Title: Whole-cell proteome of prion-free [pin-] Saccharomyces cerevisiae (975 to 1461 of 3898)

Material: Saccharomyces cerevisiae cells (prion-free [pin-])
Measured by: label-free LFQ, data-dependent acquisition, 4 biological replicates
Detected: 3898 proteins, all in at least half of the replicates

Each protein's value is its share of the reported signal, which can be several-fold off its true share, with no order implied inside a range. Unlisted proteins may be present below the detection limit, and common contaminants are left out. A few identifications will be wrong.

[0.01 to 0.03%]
symbol	accession	description
ABF1	P14164	ARS-binding factor 1
ACF2	Q12168	Glucan endo-1,3-beta-D-glucosidase 2
ACH1	P32316	Acetyl-CoA hydrolase
ACP1	P32463	Acyl carrier protein, mitochondrial
AIM17	P23180	Probable oxidoreductase AIM17
AIM2	P39721	Protein AIM2
AIM45	Q12480	Probable electron transfer flavoprotein subunit alpha, mitochondrial
AIM6	Q07716	Altered inheritance of mitochondria protein 6
ALD3	P54114	Aldehyde dehydrogenase [NAD(P)+] 2
AMD1	P15274	AMP deaminase
APE4	P38821	Aspartyl aminopeptidase 4
APL4	Q12028	AP-1 complex subunit gamma-1
APL5	Q08951	AP-3 complex subunit delta
ARC18	Q05933	Actin-related protein 2/3 complex subunit 3
ARD1	P07347	N-terminal acetyltransferase A complex catalytic subunit ARD1
ARE2	P53629	Sterol O-acyltransferase 2
ARL1	P38116	ADP-ribosylation factor-like protein 1
ATG27	P46989	Autophagy-related protein 27
ATM1	P40416	Iron-sulfur clusters transporter ATM1, mitochondrial
ATP4	P05626	ATP synthase subunit 4, mitochondrial
ATP7	P30902	ATP synthase subunit d, mitochondrial
BAR1	P12630	Barrierpepsin
BCH1	Q05029	Protein BCH1
BNA1	P47096	3-hydroxyanthranilate 3,4-dioxygenase
BNA3	P47039	Probable kynurenine--oxoglutarate transaminase BNA3
BNA5	Q05979	Kynureninase
BRE1	Q07457	E3 ubiquitin-protein ligase BRE1
BRE5	P53741	UBP3-associated protein BRE5
BZZ1	P38822	Protein BZZ1
CAP1	P28495	F-actin-capping protein subunit alpha
CAP2	P13517	F-actin-capping protein subunit beta
CDC11	P32458	Cell division control protein 11
CDC21	P06785	Thymidylate synthase
CDC28	P00546	Cyclin-dependent kinase 1
CEX1	Q12453	Cytoplasmic export protein 1
CHD1	P32657	Chromo domain-containing protein 1
CHO2	P05374	Phosphatidylethanolamine N-methyltransferase
CHS5	Q12114	Chitin biosynthesis protein CHS5
COX6	P00427	Cytochrome c oxidase subunit 6, mitochondrial
CSR1	Q06705	Phosphatidylinositol transfer protein CSR1
CTF8	P38877	Chromosome transmission fidelity protein 8
CTP1	P38152	Tricarboxylate transport protein
CTR1	P49573	Copper transport protein CTR1
CTS1	P29029	Endochitinase
CUE5	Q08412	Ubiquitin-binding protein CUE5
CYC1	P00044	Cytochrome c isoform 1
CYC8	P14922	General transcriptional corepressor CYC8
CYT1	P07143	Cytochrome c1, heme protein, mitochondrial
DCP2	P53550	m7GpppN-mRNA hydrolase
DEF1	P35732	RNA polymerase II degradation factor 1
DLD1	P32891	D-lactate dehydrogenase [cytochrome] 1, mitochondrial
DLD2	P46681	D-2-hydroxyglutarate--pyruvate transhydrogenase DLD2
DOA1	P36037	Protein DOA1
DST1	P07273	Transcription elongation factor S-II
DUS3	Q06053	tRNA-dihydrouridine(47) synthase [NAD(P)(+)]
ECM14	P38836	Inactive metallocarboxypeptidase ECM14
EFM1	P38732	Protein-lysine N-methyltransferase EFM1
ELP3	Q02908	Elongator complex protein 3
EMC1	P25574	ER membrane protein complex subunit 1
EMC2	P47133	ER membrane protein complex subunit 2
EMP70	P32802	Transmembrane 9 superfamily member 1
END3	P39013	Actin cytoskeleton-regulatory complex protein END3
ERG25	P53045	C-4 methylsterol oxidase ERG25
ERV29	P53337	ER-derived vesicles protein ERV29
ERV46	P39727	ER-derived vesicles protein ERV46
ETR1	P38071	Enoyl-[acyl-carrier-protein] reductase, mitochondrial
EXG1	P23776	Glucan 1,3-beta-glucosidase I/II
FCY1	Q12178	Cytosine deaminase
FMP41	P53889	Oxaloacetate tautomerase FMP41, mitochondrial
FOL2	P51601	GTP cyclohydrolase 1
FRA1	Q07825	Putative Xaa-Pro aminopeptidase FRA1
GCD1	P09032	Translation initiation factor eIF2B subunit gamma
GCD2	P12754	Translation initiation factor eIF2B subunit delta
GCD7	P32502	Translation initiation factor eIF2B subunit beta
GCN3	P14741	Translation initiation factor eIF2B subunit alpha
GCY1	P14065	Glycerol 2-dehydrogenase (NADP(+))
GET4	Q12125	Golgi to ER traffic protein 4
GIM5	Q04493	Prefoldin subunit 5
GIP3	Q03016	GLC7-interacting protein 3
GLO2	Q05584	Hydroxyacylglutathione hydrolase, cytoplasmic isozyme
GNP1	P48813	High-affinity glutamine permease
GPH1	P06738	Glycogen phosphorylase
GPX2	P38143	Glutathione peroxidase-like peroxiredoxin 2
GRX3	Q03835	Monothiol glutaredoxin-3
GRX5	Q02784	Monothiol glutaredoxin-5, mitochondrial
GSH1	P32477	Glutamate--cysteine ligase
HAM1	P47119	Inosine triphosphate pyrophosphatase
HEM15	P16622	Ferrochelatase, mitochondrial
HRP1	Q99383	Nuclear polyadenylated RNA-binding protein 4
HYR1	P40581	Glutathione peroxidase-like peroxiredoxin HYR1
IMH1	Q06704	Golgin IMH1
IMP4	P53941	U3 small nucleolar ribonucleoprotein protein IMP4
INP53	Q12271	Polyphosphatidylinositol phosphatase INP53
IPI3	P53877	Pre-rRNA-processing protein IPI3
IRC24	P40580	Benzil reductase ((S)-benzoin forming) IRC24
KEL1	P38853	Kelch repeat-containing protein 1
KGD2	P19262	Dihydrolipoyllysine-residue succinyltransferase component of 2-oxoglutarate dehydrogenase complex, mitochondrial
KRE6	P32486	Beta-glucan synthesis-associated protein KRE6
KRR1	P25586	KRR1 small subunit processome component
KTR3	P38130	Probable mannosyltransferase KTR3
LCB4	Q12246	Sphingoid long chain base kinase 4
LSB3	P43603	LAS seventeen-binding protein 3
LSM6	Q06406	LSM complex subunit LSM6
MAK5	P38112	ATP-dependent RNA helicase MAK5
MCM3	P24279	DNA replication licensing factor MCM3
MDJ1	P35191	DnaJ homolog 1, mitochondrial
MDM20	Q12387	N-terminal acetyltransferase B complex subunit MDM20
MDM38	Q08179	Mitochondrial distribution and morphology protein 38
MEF1	P25039	Elongation factor G, mitochondrial
MET7	Q08645	Folylpolyglutamate synthase
MEX67	Q99257	mRNA export factor MEX67
MNN1	P39106	Alpha-1,3-mannosyltransferase MNN1
MNN9	P39107	Mannan polymerase complexes subunit MNN9
MPP10	P47083	U3 small nucleolar RNA-associated protein MPP10
MSC1	Q03104	Meiotic sister chromatid recombination protein 1
MSH2	P25847	DNA mismatch repair protein MSH2
MSN5	P52918	Protein MSN5
MTD1	Q02046	Methylenetetrahydrofolate dehydrogenase [NAD(+)]
MXR1	P40029	Peptide methionine sulfoxide reductase
NAB2	P32505	Nuclear polyadenylated RNA-binding protein NAB2
NAS6	P50086	Probable 26S proteasome regulatory subunit p28
NET1	P47035	Nucleolar protein NET1
NFU1	P32860	NifU-like protein, mitochondrial
NIC96	P34077	Nucleoporin NIC96
NIP7	Q08962	60S ribosome subunit biogenesis protein NIP7
NIT3	P49954	Omega-amidase NIT3
NMD5	P46970	Nonsense-mediated mRNA decay protein 5
NMT1	P14743	Glycylpeptide N-tetradecanoyltransferase
NOB1	Q08444	20S-pre-rRNA D-site endonuclease NOB1
NOP14	Q99207	Nucleolar complex protein 14
NOP53	Q12080	Ribosome biogenesis protein NOP53
NOP6	Q07623	Nucleolar protein 6
NOT3	P06102	General negative regulator of transcription subunit 3
NPA3	P47122	GPN-loop GTPase 1
NPL4	P33755	Nuclear protein localization protein 4
NPL6	P32832	Chromatin structure-remodeling complex subunit RSC7
NSA1	P53136	Ribosome biogenesis protein NSA1
NTH1	P32356	Cytosolic neutral trehalase
NUP120	P35729	Nucleoporin NUP120
NUP157	P40064	Nucleoporin NUP157
NUP170	P38181	Nucleoporin NUP170
NUP57	P48837	Nucleoporin NUP57
NUP60	P39705	Nucleoporin NUP60
NUP85	P46673	Nucleoporin NUP85
OSH6	Q02201	Oxysterol-binding protein homolog 6
OSM1	P21375	Fumarate reductase 2
PAT1	P25644	Deadenylation-dependent mRNA-decapping factor PAT1
PBI2	P0CT04	Protease B inhibitor 2
PCS60	P38137	Oxalate--CoA ligase
PDS5	Q04264	Sister chromatid cohesion protein PDS5
PHB2	P50085	Prohibitin-2
PHO3	P24031	Constitutive acid phosphatase
PHO8	P11491	Repressible alkaline phosphatase
PMU1	P36069	Probable phosphoglycerate mutase PMU1
PNO1	Q99216	Pre-rRNA-processing protein PNO1
PNP1	Q05788	Purine nucleoside phosphorylase
PPH22	P23595	Serine/threonine-protein phosphatase PP2A-2 catalytic subunit
PPS1	P38148	Dual specificity protein phosphatase PPS1
PPX1	P38698	Polyphosphatase
PRB1	P09232	Cerevisin
PSP2	P50109	Protein PSP2
PST1	Q12355	Cell wall mannoprotein PST1
PTC3	P34221	Protein phosphatase 2C homolog 3
PUS1	Q12211	tRNA pseudouridine synthase 1
PUS7	Q08647	Multisubstrate pseudouridine synthase 7
QCR7	P00128	Cytochrome b-c1 complex subunit 7, mitochondrial
RAP1	P11938	DNA-binding protein RAP1
RBL2	P48606	Tubulin-specific chaperone A
RCL1	Q08096	rRNA processing protein RCL1
RDL2	Q08742	Thiosulfate sulfurtransferase RDL2, mitochondrial
REB1	P21538	DNA-binding protein REB1
RET1	P22276	DNA-directed RNA polymerase III subunit RPC2
RFA2	P26754	Replication factor A protein 2
RFC2	P40348	Replication factor C subunit 2
RFC3	P38629	Replication factor C subunit 3
RHO3	Q00245	GTP-binding protein RHO3
RIA1	P53893	Ribosome assembly protein 1
RIP1	P08067	Cytochrome b-c1 complex subunit Rieske, mitochondrial
RKR1	Q04781	E3 ubiquitin-protein ligase listerin
RLP24	Q07915	Ribosome biogenesis protein RLP24
ROK1	P45818	ATP-dependent RNA helicase ROK1
RPA12	P32529	DNA-directed RNA polymerase I subunit RPA12
RPA43	P46669	DNA-directed RNA polymerase I subunit RPA43
RPB11	P38902	DNA-directed RNA polymerase II subunit RPB11
RPF2	P36160	Ribosome biogenesis protein RPF2
RPL37B	P51402	Large ribosomal subunit protein eL37B
RPL9B	P51401	Large ribosomal subunit protein uL6B
RRB1	Q04225	Ribosome assembly protein RRB1
RRP3	P38712	ATP-dependent rRNA helicase RRP3
RSC6	P25632	Chromatin structure-remodeling complex protein RSC6
SDA1	P53313	Protein SDA1
SEC17	P32602	Alpha-soluble NSF attachment protein
SEH1	P53011	Nucleoporin SEH1
SHB17	P36136	Sedoheptulose 1,7-bisphosphatase
SIN3	P22579	Transcriptional regulatory protein SIN3
SKI2	P35207	Antiviral helicase SKI2
SKI3	P17883	Superkiller protein 3
SKP1	P52286	Suppressor of kinetochore protein 1
SLC1	P33333	1-acyl-sn-glycerol-3-phosphate acyltransferase
SLT2	Q00772	Mitogen-activated protein kinase SLT2/MPK1
SMY2	P32909	Protein SMY2
SNF1	P06782	Carbon catabolite-derepressing protein kinase
SNQ2	P32568	Protein SNQ2
SNU114	P36048	Pre-mRNA-splicing factor SNU114
SPN1	Q06505	Transcription factor SPN1
SQT1	P35184	Ribosome assembly protein SQT1
SRP101	P32916	Signal recognition particle receptor subunit alpha homolog
SSB1	P11484	Ribosome-associated molecular chaperone SSB1
SSO1	P32867	Protein SSO1
STH1	P32597	Nuclear protein STH1/NPS1
STT3	P39007	Dolichyl-diphosphooligosaccharide--protein glycosyltransferase subunit STT3
SUR7	P54003	Protein SUR7
SVL3	Q03088	Styryl dye vacuolar localization protein 3
SYP1	P25623	Suppressor of yeast profilin deletion
TAF14	P35189	Transcription initiation factor TFIID subunit 14
TAF5	P38129	SAGA complex/transcription factor TFIID complex subunit TAF5
TAN1	P53072	tRNA acetyltransferase TAN1
TCD2	P36101	tRNA threonylcarbamoyladenosine dehydratase 2
TIF4632	P39936	Eukaryotic initiation factor 4F subunit p130
TKL2	P33315	Transketolase 2
TMA46	Q12000	Translation machinery-associated protein 46
TOH1	P46992	Probable circularly permuted 1,3-beta-glucanase YJL171C
TOM20	P35180	Mitochondrial import receptor subunit TOM20
TOM71	P38825	Protein TOM71
TRM732	Q03496	tRNA (32-2'-O)-methyltransferase regulator TRM732
TRM8	Q12009	tRNA (guanine-N(7)-)-methyltransferase
TRP4	P07285	Anthranilate phosphoribosyltransferase
TSR4	P25040	20S rRNA accumulation protein 4
TUB3	P09734	Tubulin alpha-3 chain
TUM1	Q08686	Thiosulfate sulfurtransferase TUM1
TY1B-MR1	Q04214	Transposon Ty1-MR1 Gag-Pol polyprotein
TY1B-PR1	P0C2I9	Transposon Ty1-PR1 Gag-Pol polyprotein
UBC13	P52490	Ubiquitin-conjugating enzyme E2 13
UBP1	P25037	Ubiquitin carboxyl-terminal hydrolase 1
UFD4	P33202	Ubiquitin fusion degradation protein 4
UGA1	P17649	4-aminobutyrate aminotransferase
UTP15	Q04305	U3 small nucleolar RNA-associated protein 15
UTP21	Q06078	U3 small nucleolar RNA-associated protein 21
UTR2	P32623	Congo red hypersensitive protein 2
VMA8	P32610	V-type proton ATPase subunit D
VPS74	Q06385	Vacuolar protein sorting-associated protein 74
YBR085C-A	O43137	Uncharacterized protein YBR085C-A
YFR006W	P43590	Uncharacterized peptidase YFR006W
YGL242C	P53066	Ankyrin repeat-containing protein YGL242C
YHI9	P38765	Uncharacterized isomerase YHI9
YIL108W	P40483	Putative zinc metalloproteinase YIL108W
YIP3	P53633	Prenylated Rab acceptor 1
YJL055W	P47044	LOG family protein YJL055W
YJU3	P28321	Monoglyceride lipase
YLR257W	Q06146	Uncharacterized protein YLR257W
YME1	P32795	Mitochondrial inner membrane i-AAA protease supercomplex subunit YME1
YME2	P32843	Mitochondrial escape protein 2
YMR178W	Q03219	Uncharacterized protein YMR178W
YOR131C	Q12486	Uncharacterized hydrolase YOR131C
YOR283W	Q12040	Broad-specificity phosphatase YOR283W
YPD1	Q07688	Phosphorelay intermediate protein YPD1
YPK1	P12688	Serine/threonine-protein kinase YPK1
YPT52	P36018	GTP-binding protein YPT52

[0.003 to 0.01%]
gene_name	accession	protein_name
AAC1	P04710	ADP,ATP carrier protein 1
ACL4	Q03771	Assembly chaperone of RPL4
ADE8	P04161	Phosphoribosylglycinamide formyltransferase
ADH2	P00331	Alcohol dehydrogenase 2
AFG2	P32794	ATPase family gene 2 protein
AKR1	P39010	Palmitoyltransferase AKR1
ANP1	P32629	Mannan polymerase II complex ANP1 subunit
APL6	P46682	AP-3 complex subunit beta
ARP9	Q05123	Actin-like protein ARP9
ASF1	P32447	Histone chaperone ASF1
ATF2	P53296	Alcohol O-acetyltransferase 2
BDF1	P35817	Bromodomain-containing factor 1
BPL1	P48445	Biotin--protein ligase
BRO1	P48582	Vacuolar-sorting protein BRO1
BRR2	P32639	Pre-mRNA-splicing helicase BRR2
CAC2	Q04199	Chromatin assembly factor 1 subunit B
CCA1	P21269	CCA tRNA nucleotidyltransferase, mitochondrial
CCR4	P31384	CCR4-Not complex 3'-5'-exoribonuclease subunit Ccr4
CHS3	P29465	Chitin synthase 3
CIR1	P42940	Probable electron transfer flavoprotein subunit beta
CIT2	P08679	Citrate synthase, peroxisomal
CKA1	P15790	Casein kinase II subunit alpha
CMP2	P14747	Serine/threonine-protein phosphatase 2B catalytic subunit A2
CNB1	P25296	Calcineurin subunit B
COQ5	P49017	2-methoxy-6-polyprenyl-1,4-benzoquinol methylase, mitochondrial
COX12	Q01519	Cytochrome c oxidase subunit 12, mitochondrial
COX2	P00410	Cytochrome c oxidase subunit 2
COY1	P34237	Protein CASP
CYB5	P40312	Cytochrome b5
DAP1	Q12091	Damage response protein 1
DBP6	P53734	ATP-dependent RNA helicase DBP6
DIM1	P41819	Dimethyladenosine transferase
DJP1	P40564	DnaJ-like protein 1
DNF2	Q12675	Phospholipid-transporting ATPase DNF2
DOG2/DOG1	P38773	2-deoxyglucose-6-phosphate phosphatase 2
DOM34	P33309	Protein DOM34
DPH2	P32461	2-(3-amino-3-carboxypropyl)histidine synthase subunit 2
EAP1	P36041	Protein EAP1
EFM5	P53200	Protein-lysine N-methyltransferase EFM5
EMC4	P53073	ER membrane protein complex subunit 4
ERV14	P53173	ER-derived vesicles protein ERV14
ESL1	P40456	EST/SMG-like protein 1
EUG1	P32474	Protein disulfide-isomerase EUG1
FAP7	Q12055	Adenylate kinase isoenzyme 6 homolog FAP7
FAR8	Q05040	Factor arrest protein 8
FDC1	Q03034	Ferulic acid decarboxylase 1
FET5	P43561	Iron transport multicopper oxidase FET5
FUN30	P31380	ATP-dependent helicase FUN30
GDE1	Q02979	Glycerophosphocholine phosphodiesterase GDE1
GET2	P40056	Golgi to ER traffic protein 2
GIM4	P40005	Prefoldin subunit 2
GIN4	Q12263	Serine/threonine-protein kinase GIN4
GIR2	Q03768	Protein GIR2
GOR1	P53839	Glyoxylate reductase 1
GPI16	P38875	GPI transamidase component GPI16
GPI17	Q04080	GPI transamidase component GPI17
GTT1	P40582	Glutathione S-transferase 1
GUT2	P32191	Glycerol-3-phosphate dehydrogenase, mitochondrial
HBS1	P32769	Elongation factor 1 alpha-like protein
HEM3	P28789	Porphobilinogen deaminase
HFD1	Q04458	Fatty aldehyde dehydrogenase HFD1
HTA2/HTA1	P04912	Histone H2A.2
HXT1	P32465	Low-affinity glucose transporter HXT1
INM1	P38710	Inositol monophosphatase 1
JNM1	P36224	Nuclear migration protein JNM1
KAP120	Q02932	Importin beta-like protein KAP120
KEL3	Q08979	Kelch repeat-containing protein 3
LEC1	Q06839	PX domain-containing protein LEC1
LOC1	P43586	60S ribosomal subunit assembly/export protein LOC1
LSB1	P53281	LAS seventeen-binding protein 1
LSB5	P25369	LAS seventeen-binding protein 5
LSM12	P38828	Protein LSM12
LSM2	P38203	LSM complex subunit LSM2
LSM5	P40089	LSM complex subunit LSM5
LTV1	P34078	Protein LTV1
MAK11	P20484	Protein MAK11
MAM33	P40513	Mitochondrial acidic protein MAM33
MAS2	P11914	Mitochondrial-processing peptidase subunit alpha
MCM2	P29469	DNA replication licensing factor MCM2
MCM4	P30665	DNA replication licensing factor MCM4
MCM5	P29496	Minichromosome maintenance protein 5
MDG1	P53885	Signal transduction protein MDG1
MDS3	P53094	Negative regulator of sporulation MDS3
MET14	Q02196	Adenylyl-sulfate kinase
MET18	P40469	DNA repair/transcription protein MET18/MMS19
MEU1	Q07938	S-methyl-5'-thioadenosine phosphorylase
MGM101	P32787	Mitochondrial genome maintenance protein MGM101
MKC7	P53379	Aspartic proteinase MKC7
MKT1	P40850	Post-transcriptional regulator MKT1
MMS2	P53152	Ubiquitin-conjugating enzyme variant MMS2
MNN11	P46985	Probable alpha-1,6-mannosyltransferase MNN11
MNP1	P53163	Large ribosomal subunit protein bL12m
MOD5	P07884	tRNA dimethylallyltransferase
MON2	P48563	Protein MON2
MRS6	P32864	Rab proteins geranylgeranyltransferase component A
MTR3	P48240	Exosome complex component MTR3
NAB3	P38996	Nuclear polyadenylated RNA-binding protein 3
NAM7	P30771	ATP-dependent helicase NAM7
NDI1	P32340	Rotenone-insensitive NADH-ubiquinone oxidoreductase, mitochondrial
NHP6B	P11633	Non-histone chromosomal protein 6B
NMA1	Q06178	Nicotinamide/nicotinic acid mononucleotide adenylyltransferase 1
NOP10	Q6Q547	H/ACA ribonucleoprotein complex subunit NOP10
NOP15	P53927	Ribosome biogenesis protein 15
NRD1	P53617	Protein NRD1
NSA2	P40078	Ribosome biogenesis protein NSA2
NUP116	Q02630	Nucleoporin NUP116/NSP116
NUP145	P49687	Nucleoporin NUP145
NUP82	P40368	Nucleoporin NUP82
NUP84	P52891	Nucleoporin NUP84
NUS1	Q12063	Dehydrodolichyl diphosphate synthase complex subunit NUS1
OSH7	P38755	Oxysterol-binding protein homolog 7
OTU2	P38747	OTU domain-containing protein 2
PAC10	P48363	Prefoldin subunit 3
PAN6	P40459	Pantoate--beta-alanine ligase
PAP1	P29468	Poly(A) polymerase
PAR32	Q12515	Protein PAR32
PBP1	P53297	PAB1-binding protein 1
PBS2	P08018	MAP kinase kinase PBS2
PBY1	P38254	Probable tubulin--tyrosine ligase PBY1
PEX11	Q12462	Peroxisomal membrane protein PMP27
PGA2	P53903	Processing of GAS1 and ALP protein 2
PHO85	P17157	Cyclin-dependent protein kinase PHO85
PHO91	P27514	Low-affinity phosphate transporter PHO91
PLP2	Q12017	Phosducin-like protein 2
POL2	P21951	DNA polymerase epsilon catalytic subunit A
PPN1	Q04119	Endopolyphosphatase
PPZ1	P26570	Serine/threonine-protein phosphatase PP-Z1
PRI1	P10363	DNA primase small subunit
PRS4	P38063	Ribose-phosphate pyrophosphokinase 4
PTH2	P34222	Peptidyl-tRNA hydrolase 2
PUF3	Q07807	mRNA-binding protein PUF3
PUS4	P48567	tRNA pseudouridine synthase 4
PUT2	P07275	Delta-1-pyrroline-5-carboxylate dehydrogenase, mitochondrial
RAD52	P06778	DNA repair and recombination protein RAD52
RAS1	P01119	Ras-like protein 1
RAT1	Q02792	5'-3' exoribonuclease 2
RCK2	P38623	Serine/threonine-protein kinase RCK2
RFC1	P38630	Replication factor C subunit 1
RFC4	P40339	Replication factor C subunit 4
RIB1	P38066	GTP cyclohydrolase-2
RIO2	P40160	Serine/threonine-protein kinase RIO2
RMT2	Q03305	Protein arginine N-methyltransferase 2
RPB4	P20433	DNA-directed RNA polymerase II subunit RPB4
RPC10	P40422	DNA-directed RNA polymerases I, II, and III subunit RPABC4
RPC82	P32349	DNA-directed RNA polymerase III subunit RPC3
RRP1	P35178	Ribosomal RNA-processing protein 1
RRP4	P38792	Exosome complex component RRP4
RRP45	Q05636	Exosome complex component RRP45
RRP6	Q12149	Exosome complex exonuclease RRP6
RRP7	P25368	Ribosomal RNA-processing protein 7
RRP8	P38961	25S rRNA (adenine(645)-N(1))-methyltransferase
RRP9	Q06506	Ribosomal RNA-processing protein 9
RSA4	P25382	Ribosome assembly protein 4
RSC4	Q02206	Chromatin structure-remodeling complex subunit RSC4
RSR1	P13856	Ras-related protein RSR1
RTT10	Q08924	tRNA (34-2'-O)-methyltransferase regulator RTT10
SAS10	Q12136	Something about silencing protein 10
SCD6	P45978	Protein SCD6
SCJ1	P25303	DnaJ-related protein SCJ1
SDH1	Q00711	Succinate dehydrogenase [ubiquinone] flavoprotein subunit, mitochondrial
SDS22	P36047	Protein phosphatase 1 regulatory subunit SDS22
SEC65	P29478	Signal recognition particle subunit SEC65
SEC66	P33754	Translocation protein SEC66
SEN1	Q00416	Helicase SEN1
SIT4	P20604	Serine/threonine-protein phosphatase PP1-1
SPC2	Q04969	Signal peptidase complex subunit 2
SPE2	P21182	S-adenosylmethionine decarboxylase proenzyme
SRP21	P32342	Signal recognition particle subunit SRP21
SRP40	P32583	Suppressor protein SRP40
SSA4	P22202	Heat shock protein SSA4
SSP120	P39931	Protein SSP120
STE20	Q03497	Serine/threonine-protein kinase STE20
STT4	P37297	Phosphatidylinositol 4-kinase STT4
STU2	P46675	Protein STU2
SUA7	P29055	Transcription initiation factor IIB
SUB1	P54000	RNA polymerase II transcriptional coactivator SUB1
SWH1	P35845	Oxysterol-binding protein homolog 1
TAE1	P38340	Alpha N-terminal protein methyltransferase 1
TAF6	P53040	SAGA complex/transcription factor TFIID complex subunit TAF6
TED1	P40533	Protein TED1
TFB2	Q02939	General transcription and DNA repair factor IIH subunit TFB2
THO2	P53552	THO complex subunit 2
TIM11	P81449	ATP synthase subunit e, mitochondrial
TIM9	O74700	Mitochondrial import inner membrane translocase subunit TIM9
TMA64	Q04600	Translation machinery-associated protein 64
TOM22	P49334	Mitochondrial import receptor subunit TOM22
TRM112	P53738	Multifunctional methyltransferase subunit TRM112
TRM5	P38793	tRNA (guanine(37)-N(1))-methyltransferase
TRZ1	P36159	Ribonuclease Z
TWF1	P53250	Twinfilin-1
TYR1	P20049	Prephenate dehydrogenase [NADP(+)]
TYW1	Q08960	S-adenosyl-L-methionine-dependent tRNA 4-demethylwyosine synthase
UBA2	P52488	Ubiquitin-activating enzyme E1-like
UBA4	P38820	Adenylyltransferase and sulfurtransferase UBA4
UBR1	P19812	E3 ubiquitin-protein ligase UBR1
UGA2	P38067	Succinate-semialdehyde dehydrogenase [NADP(+)]
UIP4	Q08926	ULP1-interacting protein 4
URA8	P38627	CTP synthase 2
URE2	P23202	Transcriptional regulator URE2
UTH1	P36135	Probable secreted beta-glucosidase UTH1
UTP14	Q04500	U3 small nucleolar RNA-associated protein 14
UTP18	P40362	U3 small nucleolar RNA-associated protein 18
UTP23	Q12339	rRNA-processing protein UTP23
UTP25	P40498	U3 small nucleolar RNA-associated protein 25
UTP5	Q04177	U3 small nucleolar RNA-associated protein 5
UTP6	Q02354	U3 small nucleolar RNA-associated protein 6
UTP7	P40055	U3 small nucleolar RNA-associated protein 7
UTR4	P32626	Enolase-phosphatase E1
VID27	P40157	Vacuolar import and degradation protein 27
VMA3	P25515	V-type proton ATPase subunit c
VPS4	P52917	Vacuolar protein sorting-associated protein 4
YBL055C	P34220	Deoxyribonuclease Tat-D
YBR053C	P38235	Uncharacterized protein YBR053C
YBR242W	P38331	5'-deoxynucleotidase YBR242W
YCR051W	P25631	Ankyrin repeat-containing protein YCR051W
YGR266W	P53326	Uncharacterized protein YGR266W
YIM1	P28625	Protein YIM1
YIR035C	P40579	Uncharacterized oxidoreductase YIR035C
YKR070W	P36151	Mitochondrial hydrolase YKR070W
YLH47	Q06493	LETM1 domain-containing protein YLH47, mitochondrial
YLR419W	Q06698	Putative ATP-dependent RNA helicase YLR419W
YMC1	P32331	Mitochondrial glycine transporter YMC1
YMR090W	Q04304	UPF0659 protein YMR090W
YNL035C	P53962	Uncharacterized WD repeat-containing protein YNL035C
YRO2	P38079	Protein YRO2
YTA12	P40341	Mitochondrial inner membrane m-AAA protease component YTA12
YVH1	Q02256	Tyrosine-protein phosphatase YVH1
ZRC1	P20107	Vacuolar zinc transporter ZRC1
ZTA1	P38230	Probable quinone oxidoreductase